Title: Whole-cell proteome of human HEK293 Flp-In T-REx cells expressing PSMA4-miniTurbo [1-246 of 6414]

These human HEK293-derived Flp-In T-REx cells carry a tetracycline-inducible PSMA4 fused to miniTurbo. PSMA4 is an alpha-ring subunit of the 20S proteasome core, and miniTurbo is a fast, promiscuous biotin ligase that labels proteins near the proteasome. The cells were induced for four days and given biotin for two hours. This sample is the total cell lysate without any streptavidin enrichment, so it describes the cells' overall protein content and not proteasome neighbours.

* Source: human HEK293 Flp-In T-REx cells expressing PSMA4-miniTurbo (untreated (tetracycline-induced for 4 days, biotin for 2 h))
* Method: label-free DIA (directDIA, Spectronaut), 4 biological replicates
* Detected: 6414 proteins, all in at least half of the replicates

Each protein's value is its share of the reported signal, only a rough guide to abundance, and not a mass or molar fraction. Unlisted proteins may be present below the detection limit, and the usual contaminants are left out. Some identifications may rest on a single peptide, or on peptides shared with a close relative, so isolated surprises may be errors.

* Tubulin beta chain (TUBB); 7200 ppm
* Small ribosomal subunit protein eS25 (RPS25); 5200 ppm
* Large ribosomal subunit protein eL39 (RPL39/RPL39P5); 4900 ppm
* Large ribosomal subunit protein uL11 (RPL12); 4800 ppm
* Large ribosomal subunit protein eL38 (RPL38); 4800 ppm
* Actin, cytoplasmic 2 (ACTG1); 4300 ppm
* GTP-binding nuclear protein Ran (RAN); 4100 ppm
* Small ribosomal subunit protein uS9 (RPS16); 3700 ppm
* Histone H1.4 (H1-4); 2800 ppm
* Elongation factor 1-alpha 1 (EEF1A1); 2700 ppm
* D-dopachrome decarboxylase (DDT); 2500 ppm
* Nucleoside diphosphate kinase B (NME2); 2400 ppm
* Stathmin (STMN1); 2400 ppm
* ATP synthase F(1) complex subunit epsilon, mitochondrial (ATP5F1E/ATP5F1EP2); 2300 ppm
* Large ribosomal subunit protein eL28 (RPL28); 2200 ppm
* Prohibitin-2 (PHB2); 2200 ppm
* Small ribosomal subunit protein eS4, X isoform (RPS4X); 2200 ppm
* Histone H1.2 (H1-2); 2000 ppm
* Large ribosomal subunit protein P1 (RPLP1); 1900 ppm
* Hypoxanthine-guanine phosphoribosyltransferase (HPRT1); 1800 ppm
* ATP synthase F(0) complex subunit f, mitochondrial (ATP5MF); 1800 ppm
* Thioredoxin-dependent peroxide reductase, mitochondrial (PRDX3); 1700 ppm
* Peroxiredoxin-2 (PRDX2); 1700 ppm
* Small ribosomal subunit protein eS27 (RPS27); 1700 ppm
* Elongation factor 1-gamma (EEF1G); 1700 ppm
* Small ribosomal subunit protein uS17 (RPS11); 1600 ppm
* Large ribosomal subunit protein eL42 (RPL36A); 1600 ppm
* Large ribosomal subunit protein eL27 (RPL27); 1500 ppm
* Lactoylglutathione lyase (GLO1); 1500 ppm
* Citrate synthase, mitochondrial (CS); 1500 ppm
* Small ribosomal subunit protein mS37 (CHCHD1); 1500 ppm
* Small ribosomal subunit protein uS4 (RPS9); 1400 ppm
* Eukaryotic translation initiation factor 5A-1 (EIF5A); 1300 ppm
* Non-selective voltage-gated ion channel VDAC2 (VDAC2); 1300 ppm
* Protein transport protein Sec61 subunit gamma (SEC61G); 1300 ppm
* Large ribosomal subunit protein uL14 (RPL23); 1300 ppm
* Large ribosomal subunit protein eL6 (RPL6); 1200 ppm
* ATP synthase peripheral stalk subunit d, mitochondrial (ATP5PD); 1200 ppm
* Large ribosomal subunit protein eL34 (RPL34); 1200 ppm
* Prohibitin 1 (PHB1); 1200 ppm
* ATP synthase peripheral stalk subunit OSCP, mitochondrial (ATP5PO); 1200 ppm
* Small ribosomal subunit protein uS5 (RPS2); 1200 ppm
* Cytochrome c oxidase subunit 5A, mitochondrial (COX5A); 1100 ppm
* Ubiquitin-like protein NEDD8 (NEDD8); 1100 ppm
* Proliferating cell nuclear antigen (PCNA); 1100 ppm
* Histone H2B type 1-K (H2BC12/H2BC12L/H2BC5/…); 1100 ppm
* Glucose-6-phosphate isomerase (GPI); 1100 ppm
* Small ribosomal subunit protein eS12 (RPS12); 1100 ppm
* Small nuclear ribonucleoprotein-associated proteins B and B' (SNRPB/SNRPN); 1100 ppm
* Large ribosomal subunit protein uL4 (RPL4); 1100 ppm
* Large ribosomal subunit protein eL24 (RPL24); 1100 ppm
* Fructose-bisphosphate aldolase A (ALDOA); 1100 ppm
* Large ribosomal subunit protein uL29 (RPL35); 1100 ppm
* Serine/threonine-protein phosphatase 2A catalytic subunit alpha isoform (PPP2CA); 1100 ppm
* Adenosylhomocysteinase (AHCY); 1100 ppm
* Calreticulin (CALR); 1000 ppm
* 3-hydroxyacyl-CoA dehydrogenase type-2 (HSD17B10); 1000 ppm
* Small ribosomal subunit protein RACK1 (RACK1); 1000 ppm
* Tubulin-specific chaperone A (TBCA); 1000 ppm
* ATP synthase F(1) complex subunit alpha, mitochondrial (ATP5F1A); 1000 ppm
* Parkinson disease protein 7 (PARK7); 1000 ppm
* Phosphatidylethanolamine-binding protein 1 (PEBP1); 1000 ppm
* Poly(rC)-binding protein 2 (PCBP2); 1000 ppm
* Carbonyl reductase [NADPH] 1 (CBR1); 980 ppm
* T-complex protein 1 subunit zeta (CCT6A); 980 ppm
* Malate dehydrogenase, mitochondrial (MDH2); 960 ppm
* Proteasome subunit beta type-6 (PSMB6); 950 ppm
* Large ribosomal subunit protein eL29 (RPL29); 950 ppm
* Adenine phosphoribosyltransferase (APRT); 940 ppm
* Cytochrome c oxidase subunit 6B1 (COX6B1); 940 ppm
* Tropomyosin alpha-3 chain (TPM3); 930 ppm
* Eukaryotic translation initiation factor 2 subunit 3 (EIF2S3); 930 ppm
* ADP/ATP translocase 1 (SLC25A4); 910 ppm
* Glyceraldehyde-3-phosphate dehydrogenase (GAPDH); 910 ppm
* ATP synthase F(1) complex subunit gamma, mitochondrial (ATP5F1C); 910 ppm
* Peroxiredoxin-6 (PRDX6); 910 ppm
* BolA-like protein 2 (BOLA2); 900 ppm
* ATP synthase F(1) complex subunit beta, mitochondrial (ATP5F1B); 900 ppm
* Clathrin light chain A (CLTA); 900 ppm
* Peptidyl-prolyl cis-trans isomerase NIMA-interacting 4 (PIN4); 900 ppm
* Heterogeneous nuclear ribonucleoprotein K (HNRNPK); 870 ppm
* Serine/threonine-protein phosphatase PP1-gamma catalytic subunit (PPP1CC); 870 ppm
* Elongation factor 2 (EEF2); 870 ppm
* Ubiquitin carboxyl-terminal hydrolase isozyme L1 (UCHL1); 870 ppm
* Endothelial differentiation-related factor 1 (EDF1); 870 ppm
* Cytochrome c oxidase subunit NDUFA4 (NDUFA4); 860 ppm
* Serine/arginine-rich splicing factor 3 (SRSF3); 860 ppm
* DNA polymerase kappa (POLK); 850 ppm
* Small ribosomal subunit protein uS15 (RPS13); 840 ppm
* Ubiquitin-like modifier-activating enzyme 1 (UBA1); 840 ppm
* Peptidyl-prolyl cis-trans isomerase A (PPIA); 840 ppm
* NEDD8-conjugating enzyme Ubc12 (UBE2M); 830 ppm
* Polypyrimidine tract-binding protein 1 (PTBP1); 830 ppm
* L-lactate dehydrogenase B chain (LDHB); 830 ppm
* Proteasome subunit alpha type-4 (PSMA4); 830 ppm
* Protein cornichon homolog 4 (CNIH4); 830 ppm
* Eukaryotic translation initiation factor 4E-binding protein 1 (EIF4EBP1); 820 ppm
* Bifunctional purine biosynthesis protein ATIC (ATIC); 820 ppm
* Palmitoyltransferase ZDHHC13 (ZDHHC13); 820 ppm
* D-3-phosphoglycerate dehydrogenase (PHGDH); 820 ppm
* von Hippel-Lindau disease tumor suppressor (VHL); 820 ppm
* Serine-threonine kinase receptor-associated protein (STRAP); 810 ppm
* Serine/arginine-rich splicing factor 1 (SRSF1); 800 ppm
* Large ribosomal subunit protein uL10 (RPLP0); 800 ppm
* Cyclin-dependent kinase 1 (CDK1); 800 ppm
* Pyruvate kinase PKM (PKM); 790 ppm
* Serine/arginine-rich splicing factor 7 (SRSF7); 790 ppm
* Calcium load-activated calcium channel (TMCO1); 790 ppm
* T-complex protein 1 subunit alpha (TCP1); 780 ppm
* ATP synthase F(0) complex subunit e, mitochondrial (ATP5ME); 780 ppm
* Prefoldin subunit 6 (PFDN6); 780 ppm
* Single-stranded DNA-binding protein, mitochondrial (SSBP1); 780 ppm
* Small ribosomal subunit protein uS3 (RPS3); 780 ppm
* Dolichyl-diphosphooligosaccharide--protein glycosyltransferase subunit DAD1 (DAD1); 780 ppm
* Probable ATP-dependent RNA helicase DDX17 (DDX17); 780 ppm
* Peroxiredoxin-1 (PRDX1); 770 ppm
* Heat shock 70 kDa protein 1-like (HSPA1L); 770 ppm
* Splicing factor U2AF 65 kDa subunit (U2AF2); 770 ppm
* Serine/threonine-protein phosphatase 2A 65 kDa regulatory subunit A alpha isoform (PPP2R1A); 770 ppm
* ATP synthase F(0) complex subunit g, mitochondrial (ATP5MG); 760 ppm
* Signal recognition particle 9 kDa protein (SRP9); 760 ppm
* Fatty acid synthase (FASN); 760 ppm
* Large ribosomal subunit protein eL32 (RPL32); 760 ppm
* Small ubiquitin-related modifier 1 (SUMO1); 760 ppm
* Prefoldin subunit 5 (PFDN5); 750 ppm
* Activated RNA polymerase II transcriptional coactivator p15 (SUB1); 740 ppm
* U1 small nuclear ribonucleoprotein C (SNRPC); 740 ppm
* Nucleoside diphosphate kinase A (NME1); 740 ppm
* Large ribosomal subunit protein eL31 (RPL31); 740 ppm
* ATP synthase F(1) complex subunit delta, mitochondrial (ATP5F1D); 740 ppm
* Protein RCC2 (RCC2); 730 ppm
* Endoplasmic reticulum resident protein 29 (ERP29); 720 ppm
* Cytochrome c oxidase subunit 4 isoform 1, mitochondrial (COX4I1); 720 ppm
* Oligosaccharyltransferase complex subunit OSTC (OSTC); 720 ppm
* S-formylglutathione hydrolase (ESD); 720 ppm
* S-phase kinase-associated protein 1 (SKP1); 720 ppm
* Large ribosomal subunit protein eL36 (RPL36); 720 ppm
* CCHC-type zinc finger nucleic acid binding protein (CNBP); 710 ppm
* Chromobox protein homolog 3 (CBX3); 710 ppm
* Inorganic pyrophosphatase (PPA1); 710 ppm
* Transaldolase (TALDO1); 710 ppm
* Cytochrome c oxidase subunit 7A2, mitochondrial (COX7A2); 700 ppm
* 6-phosphogluconate dehydrogenase, decarboxylating (PGD); 700 ppm
* Translocon-associated protein subunit gamma (SSR3); 700 ppm
* ATP synthase F(0) complex subunit k, mitochondrial (ATP5MK); 690 ppm
* Proteasome subunit alpha type-5 (PSMA5); 690 ppm
* Proliferation-associated protein 2G4 (PA2G4); 690 ppm
* Ras-related C3 botulinum toxin substrate 1 (RAC1); 690 ppm
* Large ribosomal subunit protein eL15 (RPL15); 680 ppm
* U6 snRNA-associated Sm-like protein LSm5 (LSM5); 680 ppm
* Cytochrome b-c1 complex subunit 6, mitochondrial (UQCRH); 680 ppm
* DNA repair nuclease/redox regulator APEX1 (APEX1); 680 ppm
* L-lactate dehydrogenase A chain (LDHA); 680 ppm
* Enoyl-CoA hydratase, mitochondrial (ECHS1); 670 ppm
* Creatine kinase B-type (CKB); 670 ppm
* Eukaryotic translation initiation factor 3 subunit G (EIF3G); 670 ppm
* Thioredoxin domain-containing protein 17 (TXNDC17); 670 ppm
* Thioredoxin (TXN); 670 ppm
* T-complex protein 1 subunit beta (CCT2); 660 ppm
* ATP-citrate synthase (ACLY); 660 ppm
* Large ribosomal subunit protein eL30 (RPL30); 660 ppm
* Profilin-1 (PFN1); 660 ppm
* Eukaryotic translation initiation factor 3 subunit E (EIF3E); 660 ppm
* Microsomal glutathione S-transferase 2 (MGST2); 660 ppm
* Prothymosin alpha (PTMA); 660 ppm
* Large ribosomal subunit protein eL14 (RPL14); 660 ppm
* Surfeit locus protein 4 (SURF4); 650 ppm
* Dynein light chain 1, cytoplasmic (DYNLL1); 650 ppm
* Peroxiredoxin-5, mitochondrial (PRDX5); 650 ppm
* Exportin-2 (CSE1L); 650 ppm
* T-complex protein 1 subunit eta (CCT7); 650 ppm
* Acyl-CoA-binding protein (DBI); 650 ppm
* Eukaryotic initiation factor 4A-I (EIF4A1); 650 ppm
* T-complex protein 1 subunit epsilon (CCT5); 640 ppm
* Annexin A2 (ANXA2); 640 ppm
* Serine hydroxymethyltransferase, mitochondrial (SHMT2); 640 ppm
* Proteasome subunit alpha type-2 (PSMA2); 640 ppm
* 60 kDa heat shock protein, mitochondrial (HSPD1); 640 ppm
* SERPINE1 mRNA-binding protein 1 (SERBP1); 640 ppm
* Alpha-endosulfine (ENSA); 630 ppm
* Serine/threonine-protein phosphatase PP1-alpha catalytic subunit (PPP1CA); 630 ppm
* Proteasome subunit alpha type-6 (PSMA6); 630 ppm
* Proteasome subunit beta type-1 (PSMB1); 630 ppm
* Phosphoglycerate kinase 1 (PGK1); 630 ppm
* Small ubiquitin-related modifier 2 (SUMO2); 630 ppm
* Mitochondrial import inner membrane translocase subunit TIM50 (TIMM50); 620 ppm
* Caspase recruitment domain-containing protein 10 (CARD10); 620 ppm
* Protein mago nashi homolog 2 (MAGOHB); 620 ppm
* U6 snRNA-associated Sm-like protein LSm3 (LSM3); 610 ppm
* Myosin light polypeptide 6 (MYL6); 610 ppm
* Translocon-associated protein subunit alpha (SSR1); 610 ppm
* Prefoldin subunit 2 (PFDN2); 600 ppm
* Large ribosomal subunit protein eL33 (RPL35A); 600 ppm
* Jupiter microtubule associated homolog 2 (JPT2); 600 ppm
* Guanine nucleotide-binding protein G(I)/G(S)/G(T) subunit beta-1 (GNB1); 600 ppm
* ATP-dependent RNA helicase DDX3X (DDX3X); 600 ppm
* Protein DGCR6 (DGCR6/DGCR6L); 600 ppm
* RNA-binding motif protein, X chromosome (RBMX); 600 ppm
* Very-long-chain (3R)-3-hydroxyacyl-CoA dehydratase 3 (HACD3); 590 ppm
* Serine/threonine-protein phosphatase PP1-beta catalytic subunit (PPP1CB); 590 ppm
* Acidic leucine-rich nuclear phosphoprotein 32 family member B (ANP32B); 590 ppm
* Triosephosphate isomerase (TPI1); 590 ppm
* Large ribosomal subunit protein eL8 (RPL7A); 590 ppm
* Translation machinery-associated protein 7 (TMA7); 580 ppm
* RNA-binding protein with serine-rich domain 1 (RNPS1); 580 ppm
* Neutral alpha-glucosidase AB (GANAB); 580 ppm
* Heat shock protein HSP 90-beta (HSP90AB1); 580 ppm
* CTP synthase 1 (CTPS1); 570 ppm
* Tricarboxylate transport protein, mitochondrial (SLC25A1); 570 ppm
* Proteasome activator complex subunit 1 (PSME1); 570 ppm
* Ribosomal protein eS27-like (RPS27L); 570 ppm
* Histone H4 (H4C1); 570 ppm
* Nucleoplasmin-3 (NPM3); 560 ppm
* Heterogeneous nuclear ribonucleoprotein F (HNRNPF); 560 ppm
* RNA-splicing ligase RtcB homolog (RTCB); 560 ppm
* Threonine--tRNA ligase 1, cytoplasmic (TARS1); 560 ppm
* Prostaglandin E synthase 3 (PTGES3); 560 ppm
* Small ribosomal subunit protein uS10 (RPS20); 560 ppm
* Mitotic checkpoint protein BUB3 (BUB3); 560 ppm
* Actin, alpha skeletal muscle (ACTA1); 560 ppm
* HIG1 domain family member 1A, mitochondrial (HIGD1A); 560 ppm
* Large ribosomal subunit protein uL2 (RPL8); 560 ppm
* Non-selective voltage-gated ion channel VDAC1 (VDAC1); 550 ppm
* Cyclin-dependent kinase inhibitor 2A (CDKN2A); 550 ppm
* Alpha-enolase (ENO1); 550 ppm
* High mobility group protein HMG-I/HMG-Y (HMGA1); 550 ppm
* Leucine-rich repeat-containing protein 59 (LRRC59); 550 ppm
* 14-3-3 protein beta/alpha (YWHAB); 550 ppm
* F-actin-capping protein subunit beta (CAPZB); 550 ppm
* Dolichol-phosphate mannosyltransferase subunit 3 (DPM3); 550 ppm
* X-ray repair cross-complementing protein 6 (XRCC6); 550 ppm
* ATP synthase peripheral stalk subunit b, mitochondrial (ATP5PB); 550 ppm
* Small ribosomal subunit protein uS7 (RPS5); 550 ppm
* Ras GTPase-activating protein-binding protein 1 (G3BP1); 540 ppm
* Microtubule-associated protein 1 light chain 3 beta 2 (MAP1LC3B2/MAP1LC3B); 540 ppm
* Peptidyl-prolyl cis-trans isomerase FKBP3 (FKBP3); 540 ppm
* Asparagine synthetase [glutamine-hydrolyzing] (ASNS); 540 ppm
* Splicing factor 3B subunit 6 (SF3B6); 540 ppm
* Ras-related protein Rab-7a (RAB7A); 540 ppm
* Staphylococcal nuclease domain-containing protein 1 (SND1); 530 ppm
* Eukaryotic translation initiation factor 3 subunit F (EIF3F); 530 ppm
* Calcium-regulated heat-stable protein 1 (CARHSP1); 530 ppm
* Small ribosomal subunit protein bS1m (MRPS28); 530 ppm
* Ubiquitin-conjugating enzyme E2 L3 (UBE2L3); 530 ppm
* Aldo-keto reductase family 1 member B1 (AKR1B1); 530 ppm
* Delta(14)-sterol reductase LBR (LBR); 530 ppm

Ribosomal proteins of both subunits, tubulin, elongation factors EEF1A1 and EEF1G, and mitochondrial ATP synthase subunits with the prohibitins make up much of the top of the list, as expected for fast-growing cultured cells. Short, low-mass ribosomal proteins such as eS25 (small subunit) and eL39 and eL38 (large subunit) rank especially high.